Mus musculus Cntn4, Contactin-4 [Q69Z26]

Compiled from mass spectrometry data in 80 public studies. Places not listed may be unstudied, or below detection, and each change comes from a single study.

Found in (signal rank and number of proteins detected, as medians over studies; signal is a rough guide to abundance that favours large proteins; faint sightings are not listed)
cerebrospinal fluid [no. 440 of 1100 (7 studies, 300 to 550)]
quadriceps muscle [no. 790 of 3100 (1 study)]
prefrontal cortex [no. 2000 of 5600 (4 studies, 1600 to 2400)]
cerebral cortex [no. 2400 of 6600 (7 studies, 1900 to 3700)]
thalamus [no. 2800 of 8800 (1 study)]
striatum [no. 2400 of 6100 (6 studies, 1800 to 3200)]
olfactory bulb [no. 2100 of 4800 (2 studies, 1900 to 2300)]
nucleus accumbens [no. 2400 of 5400 (1 study)]
frontal cortex [no. 2500 of 5400 (2 studies, 2400 to 2600)]
blood myeloid cells [no. 2800 of 6000 (1 study)]
brain [no. 3100 of 6000 (25 studies, middle half 3000 to 3400)]
hypothalamus [no. 3300 of 6700 (4 studies, 3200 to 3700)]
cortex [no. 3100 of 5400 (2 studies, 2800 to 3400)]
retina [no. 3200 of 5400 (4 studies, 1700 to 4100)]
hippocampus [no. 3700 of 6600 (10 studies, middle half 2900 to 4100)]
neural retina [no. 3600 of 6200 (2 studies, 3000 to 4300)]
cortical neurons [no. 4400 of 8600 (1 study)]
spinal cord [no. 4200 of 6900 (1 study)]
liver [no. 5700 of 11000 (1 study)]
kidney [no. 6600 of 11000 (1 study)]

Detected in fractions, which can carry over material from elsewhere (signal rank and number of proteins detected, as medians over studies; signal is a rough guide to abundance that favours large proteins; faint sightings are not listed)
brain, membranes [no. 1000 of 4300 (2 studies, 810 to 1200)]
striatum, synaptosomes [no. 1600 of 7800 (1 study)]
cerebral cortex, synaptoneurosomes [no. 1900 of 8600 (1 study)]

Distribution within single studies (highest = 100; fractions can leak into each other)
brain 100, liver 34, kidney 23
olfactory bulb 100, frontal cortex 77, striatum 53, tectum 46, down to cerebellum 14

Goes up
oocytes isolated from mouse ovaries; postnatal day 15 vs day 10: quantified only in P15 (n=6)

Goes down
cerebrospinal fluid of mice; A30P alpha-synuclein transgenic vs wild type, at 18 months of age: 1.7x (n=6)
cerebrospinal fluid of mice; 18 months vs 3 months of age, A30P transgenic: 1.6x (n=6)
cultured primary mouse mast cells; IL-4 vs untreated: 1.7x (n=4)
cultured primary mouse mast cells; IgE and IL-33 vs untreated: 3.3x (n=4)
cultured primary mouse mast cells; IL-4 and IL-33 vs untreated: 3.8x (n=4)
cultured primary mouse mast cells; IgE, IL-4 and IL-33 vs untreated: 5.8x (n=4)

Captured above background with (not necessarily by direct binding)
primary hippocampal neurons from wild-type neonatal mice cultured to DIV12, biotinylated by antibody-guided proximity labeling; anti-IgLON5 antibody-induced IgLON5 cluster proximity labeling vs control IgG labeling: 5.7x (n=4)

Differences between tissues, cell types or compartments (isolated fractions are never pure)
Mus musculus; cerebellum vs frontal cortex: 5.6x lower (n=8)
Mus musculus; dorsal spinal cord vs dorsal root ganglia: quantified only in Spinal cord (n=6)
Mus musculus; kidney vs brain: 4.5x lower (n=2)
Mus musculus; liver vs brain: 3x lower (n=2)